## LOC100789754 Homoserine kinase in Glycine max

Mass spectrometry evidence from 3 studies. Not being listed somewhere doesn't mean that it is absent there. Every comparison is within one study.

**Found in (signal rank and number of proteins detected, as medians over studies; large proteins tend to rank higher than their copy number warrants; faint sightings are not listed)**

• root | no. 2400 of 5500 (1 study)
• alternative protein food | no. 2300 of 4300 (1 study)
• leaf | no. 3700 of 7200 (1 study)